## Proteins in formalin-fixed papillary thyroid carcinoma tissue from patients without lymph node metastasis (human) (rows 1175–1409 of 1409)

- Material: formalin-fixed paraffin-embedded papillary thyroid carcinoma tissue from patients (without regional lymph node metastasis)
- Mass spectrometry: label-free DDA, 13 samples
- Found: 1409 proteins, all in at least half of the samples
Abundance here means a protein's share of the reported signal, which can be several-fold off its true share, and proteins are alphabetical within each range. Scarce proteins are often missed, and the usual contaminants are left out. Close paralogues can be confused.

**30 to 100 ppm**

| symbol | protein name |
| --- | --- |
| ABHD12 | Lysophosphatidylserine lipase ABHD12 |
| ACAD8 | Isobutyryl-CoA dehydrogenase, mitochondrial |
| ACAD9 | Complex I assembly factor ACAD9, mitochondrial |
| ACSF2 | Medium-chain acyl-CoA ligase ACSF2, mitochondrial |
| ACSL1 | Long-chain-fatty-acid--CoA ligase 1 |
| ADK | Adenosine kinase |
| ADSS2 | Adenylosuccinate synthetase isozyme 2 |
| AGT | Angiotensinogen |
| AHSG | Alpha-2-HS-glycoprotein |
| ALDH16A1 | Aldehyde dehydrogenase family 16 member A1 |
| ALDH18A1 | Delta-1-pyrroline-5-carboxylate synthase |
| ALDH1B1/ALDH1A2 | Aldehyde dehydrogenase X, mitochondrial |
| ALG5 | Dolichyl-phosphate beta-glucosyltransferase |
| ARHGAP18 | Rho GTPase-activating protein 18 |
| ATAD3A/ATAD3B | ATPase family AAA domain-containing protein 3A |
| ATG3 | Ubiquitin-like-conjugating enzyme ATG3 |
| ATP13A1 | Endoplasmic reticulum transmembrane helix translocase |
| ATP5MF | ATP synthase F(0) complex subunit f, mitochondrial |
| ATP6V1H | V-type proton ATPase subunit H |
| BACC1 | BPTF-associated chromatin complex component 1 |
| BCKDHA | 2-oxoisovalerate dehydrogenase subunit alpha, mitochondrial |
| BOLA2 | BolA-like protein 2 |
| BPGM | Bisphosphoglycerate mutase |
| C11orf54 | Ester hydrolase C11orf54 |
| CACNA2D1 | Voltage-dependent calcium channel subunit alpha-2/delta-1 |
| CCAR1 | Cell division cycle and apoptosis regulator protein 1 |
| CCDC124 | Coiled-coil domain-containing protein 124 |
| CHID1 | Chitinase domain-containing protein 1 |
| CHMP1A | Charged multivesicular body protein 1a |
| CLPTM1 | Putative lipid scramblase CLPTM1 |
| CNN1 | Calponin-1 |
| CNP | 2',3'-cyclic-nucleotide 3'-phosphodiesterase |
| COL4A1 | Collagen alpha-1(IV) chain |
| COLGALT1 | Procollagen galactosyltransferase 1 |
| COPS3 | COP9 signalosome complex subunit 3 |
| COPS7A | COP9 signalosome complex subunit 7a |
| CPA3 | Mast cell carboxypeptidase A |
| CPNE3 | Copine-3 |
| CRIP2 | Cysteine-rich protein 2 |
| CRK | Adapter molecule crk |
| CRYL1 | Lambda-crystallin homolog |
| CSK | Tyrosine-protein kinase CSK |
| CSTF2 | Cleavage stimulation factor subunit 2 |
| CYBA | Cytochrome b-245 light chain |
| DBT | Lipoamide acyltransferase component of branched-chain alpha-keto acid dehydrogenase complex, mitochondrial |
| DHRS4/DHRS4L1 | Dehydrogenase/reductase SDR family member 4 |
| DHRS7B | Dehydrogenase/reductase SDR family member 7B |
| DKC1 | H/ACA ribonucleoprotein complex subunit DKC1 |
| DNAJA3 | DnaJ homolog subfamily A member 3, mitochondrial |
| DNAJB1 | DnaJ homolog subfamily B member 1 |
| DNAJC3 | DnaJ homolog subfamily C member 3 |
| DUSP3 | Dual specificity protein phosphatase 3 |
| DYNC1I2 | Cytoplasmic dynein 1 intermediate chain 2 |
| ECHDC3 | Enoyl-CoA hydratase domain-containing protein 3, mitochondrial |
| EFTUD2 | 116 kDa U5 small nuclear ribonucleoprotein component |
| EIF2S2 | Eukaryotic translation initiation factor 2 subunit 2 |
| EIF4G2 | Eukaryotic translation initiation factor 4 gamma 2 |
| EIF5 | Eukaryotic translation initiation factor 5 |
| EMILIN1 | EMILIN-1 |
| EML2 | Echinoderm microtubule-associated protein-like 2 |
| EML3 | Echinoderm microtubule-associated protein-like 3 |
| EPB41L2 | Band 4.1-like protein 2 |
| EWSR1 | RNA-binding protein EWS |
| FAHD2A/FAHD2B | Oxaloacetate tautomerase FAHD2A, mitochondrial |
| FAM136A | Protein FAM136A |
| FAM3C | Protein FAM3C |
| FASN | Fatty acid synthase |
| FBL | rRNA 2'-O-methyltransferase fibrillarin |
| FERMT3 | Fermitin family homolog 3 |
| FKBP4 | Peptidyl-prolyl cis-trans isomerase FKBP4 |
| FKBP9 | Peptidyl-prolyl cis-trans isomerase FKBP9 |
| FLII | Protein flightless-1 homolog |
| G3BP1 | Ras GTPase-activating protein-binding protein 1 |
| GFPT1 | Glutamine--fructose-6-phosphate aminotransferase [isomerizing] 1 |
| GHITM | Growth hormone-inducible transmembrane protein |
| GLUL | Glutamine synthetase |
| GMPPB | Mannose-1-phosphate guanylyltransferase catalytic subunit beta |
| GMPR2 | GMP reductase 2 |
| GSTZ1 | Maleylacetoacetate isomerase |
| H6PD | GDH/6PGL endoplasmic bifunctional protein |
| HCLS1 | Hematopoietic lineage cell-specific protein |
| HDAC1/HDAC2 | Histone deacetylase 1 |
| HEXB | Beta-hexosaminidase subunit beta |
| HM13 | Signal peptide peptidase |
| HMGN1 | Non-histone chromosomal protein HMG-14 |
| HMOX2 | Heme oxygenase 2 |
| HSPA2 | Heat shock-related 70 kDa protein 2 |
| IAH1 | Isoamyl acetate-hydrolyzing esterase 1 homolog |
| IARS1 | Isoleucine--tRNA ligase, cytoplasmic |
| IDH3B | Isocitrate dehydrogenase [NAD] subunit beta, mitochondrial |
| IGSF1 | Immunoglobulin superfamily member 1 |
| IL16 | Pro-interleukin-16 |
| IMPA1 | Inositol monophosphatase 1 |
| ISYNA1 | Inositol-3-phosphate synthase 1 |
| ITGAV | Integrin alpha-V |
| ITGB2 | Integrin beta-2 |
| JPT2 | Jupiter microtubule associated homolog 2 |
| KIF5B | Kinesin-1 heavy chain |
| KTN1 | Kinectin |
| LARS2 | Leucine--tRNA ligase, mitochondrial |
| LMO7 | LIM domain only protein 7 |
| LRBA | Lipopolysaccharide-responsive and beige-like anchor protein |
| LSM6 | U6 snRNA-associated Sm-like protein LSm6 |
| LTBP2 | Latent-transforming growth factor beta-binding protein 2 |
| LYZ | Lysozyme C |
| MACROD1 | ADP-ribose glycohydrolase MACROD1 |
| MAGOHB | Protein mago nashi homolog 2 |
| MANF | Mesencephalic astrocyte-derived neurotrophic factor |
| MAP2 | Microtubule-associated protein 2 |
| MARS1 | Methionine--tRNA ligase, cytoplasmic |
| MLEC | Malectin |
| MMAB | Corrinoid adenosyltransferase MMAB |
| MRPL1 | Large ribosomal subunit protein uL1m |
| MRPL11 | Large ribosomal subunit protein uL11m |
| MRPL14 | Large ribosomal subunit protein uL14m |
| MRPL37 | Large ribosomal subunit protein mL37 |
| MTARC2 | Mitochondrial amidoxime reducing component 2 |
| MTCH2 | Mitochondrial carrier homolog 2 |
| MX1 | Interferon-induced GTP-binding protein Mx1 |
| MYG1 | MYG1 exonuclease |
| NADK2 | NAD kinase 2, mitochondrial |
| NANS | N-acetylneuraminate-9-phosphate synthase |
| NES | Nestin |
| NID1 | Nidogen-1 |
| NUDCD2 | NudC domain-containing protein 2 |
| OPA1 | Dynamin-like GTPase OPA1, mitochondrial |
| ORMDL3 | ORM1-like protein 3 |
| OSGEP | tRNA N6-adenosine threonylcarbamoyltransferase |
| OXCT1 | Succinyl-CoA:3-ketoacid coenzyme A transferase 1, mitochondrial |
| PARP1 | Poly [ADP-ribose] polymerase 1 |
| PCBD2 | Pterin-4-alpha-carbinolamine dehydratase 2 |
| PDAP1 | 28 kDa heat- and acid-stable phosphoprotein |
| PDCD5 | Programmed cell death protein 5 |
| PDE12 | 2',5'-phosphodiesterase 12 |
| PFAS | Phosphoribosylformylglycinamidine synthase |
| PHYHD1 | Phytanoyl-CoA dioxygenase domain-containing protein 1 |
| PLEKHO2 | Pleckstrin homology domain-containing family O member 2 |
| PLGRKT | Plasminogen receptor (KT) |
| PLOD2 | Procollagen-lysine,2-oxoglutarate 5-dioxygenase 2 |
| PLPP3 | Phospholipid phosphatase 3 |
| PMPCB | Mitochondrial-processing peptidase subunit beta |
| PPA2 | Inorganic pyrophosphatase 2, mitochondrial |
| PPCS | Phosphopantothenate--cysteine ligase |
| PPIL1 | Peptidyl-prolyl cis-trans isomerase-like 1 |
| PPP1R2B/PPP1R2 | Protein phosphatase inhibitor 2 family member B |
| PPP2R2A | Serine/threonine-protein phosphatase 2A 55 kDa regulatory subunit B alpha isoform |
| PPP3CA | Protein phosphatase 3 catalytic subunit alpha |
| PRPF19 | Pre-mRNA-processing factor 19 |
| PRPF8 | Pre-mRNA-processing-splicing factor 8 |
| PSMD1 | 26S proteasome non-ATPase regulatory subunit 1 |
| PSMD5 | 26S proteasome non-ATPase regulatory subunit 5 |
| PSMD8 | 26S proteasome non-ATPase regulatory subunit 8 |
| PSPC1 | Paraspeckle component 1 |
| PTER | N-acetyltaurine hydrolase |
| PTGR1 | Prostaglandin reductase 1 |
| PUF60 | Poly(U)-binding-splicing factor PUF60 |
| QARS1 | Glutamine--tRNA ligase |
| QNG1 | Queuosine 5'-phosphate N-glycosylase/hydrolase |
| RAB34 | Ras-related protein Rab-34 |
| RAB5B | Ras-related protein Rab-5B |
| RBM3 | RNA-binding protein 3 |
| RBM39 | RNA-binding protein 39 |
| RCC1 | Regulator of chromosome condensation |
| RDX | Radixin |
| RGN | Regucalcin |
| RPA1 | Replication protein A 70 kDa DNA-binding subunit |
| RPA2 | Replication protein A 32 kDa subunit |
| RPRD1B | Regulation of nuclear pre-mRNA domain-containing protein 1B |
| RPS6KA3 | Ribosomal protein S6 kinase alpha-3 |
| RRM2B | Ribonucleoside-diphosphate reductase subunit M2 B |
| RTRAF | RNA transcription, translation and transport factor protein |
| S100A8 | Protein S100-A8 |
| SAR1B | Small COPII coat GTPase SAR1B |
| SARS2 | Serine--tRNA ligase, mitochondrial |
| SCAMP3 | Secretory carrier-associated membrane protein 3 |
| SCP2 | Sterol carrier protein 2 |
| SCRN1 | Secernin-1 |
| SDCBP | Syntenin-1 |
| SEC23A | Protein transport protein Sec23A |
| SEC63 | Translocation protein SEC63 homolog |
| SEPTIN8 | Septin-8 |
| SERPIND1 | Heparin cofactor 2 |
| SF3A1 | Splicing factor 3A subunit 1 |
| SGSH | N-sulphoglucosamine sulphohydrolase |
| SH3GL1 | Endophilin-A2 |
| SNAPIN | SNARE-associated protein Snapin |
| SNRNP200 | U5 small nuclear ribonucleoprotein 200 kDa helicase |
| SNRPA1 | U2 small nuclear ribonucleoprotein A' |
| SNRPN/SNRPB | Small nuclear ribonucleoprotein-associated protein N |
| SNTB2 | Beta-2-syntrophin |
| SNX6 | Sorting nexin-6 |
| SON | Protein SON |
| SORBS2 | Sorbin and SH3 domain-containing protein 2 |
| SPRYD4 | SPRY domain-containing protein 4 |
| SRP72 | Signal recognition particle subunit SRP72 |
| SRPRA | Signal recognition particle receptor subunit alpha |
| SRPRB | Signal recognition particle receptor subunit beta |
| SRSF6 | Serine/arginine-rich splicing factor 6 |
| STAT3 | Signal transducer and activator of transcription 3 |
| STIM1 | Stromal interaction molecule 1 |
| STT3B | Dolichyl-diphosphooligosaccharide--protein glycosyltransferase subunit STT3B |
| TACSTD2 | Tumor-associated calcium signal transducer 2 |
| TAP1 | Antigen peptide transporter 1 |
| TARDBP | TAR DNA-binding protein 43 |
| TFAM | Transcription factor A, mitochondrial |
| TIAL1 | Nucleolysin TIAR |
| TIMM50 | Mitochondrial import inner membrane translocase subunit TIM50 |
| TMOD3 | Tropomodulin-3 |
| TNS1 | Tensin-1 |
| TNXB | Tenascin-X |
| TOMM22 | Mitochondrial import receptor subunit TOM22 homolog |
| TOMM6 | Mitochondrial import receptor subunit TOM6 homolog |
| TP53I3 | Quinone oxidoreductase PIG3 |
| TPP2 | Tripeptidyl-peptidase 2 |
| UBAP2L | Ubiquitin-associated protein 2-like |
| UBE2M | NEDD8-conjugating enzyme Ubc12 |
| UBXN1 | UBX domain-containing protein 1 |
| VPS13C | Intermembrane lipid transfer protein VPS13C |
| VPS29 | Vacuolar protein sorting-associated protein 29 |
| VTI1B | Vesicle transport through interaction with t-SNAREs homolog 1B |
| WASF2 | Actin-binding protein WASF2 |
| WFS1 | Wolframin |

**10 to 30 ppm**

| gene | name |
| --- | --- |
| ABCF1 | ATP-binding cassette sub-family F member 1 |
| APOB | Apolipoprotein B-100 |
| CLINT1 | Clathrin interactor 1 |
| ENDOD1 | Endonuclease domain-containing 1 protein |
| LIMA1 | LIM domain and actin-binding protein 1 |
| MRPS33 | Small ribosomal subunit protein mS33 |
| PC | Pyruvate carboxylase, mitochondrial |
| PKHD1L1 | Fibrocystin-L |
| PRKCD | Protein kinase C delta type |
| SRP68 | Signal recognition particle subunit SRP68 |
| TCEAL5/TCEAL3/TCEAL6 | Transcription elongation factor A protein-like 5 |
| TIMM44 | Mitochondrial import inner membrane translocase subunit TIM44 |
| TJP2 | Tight junction protein 2 |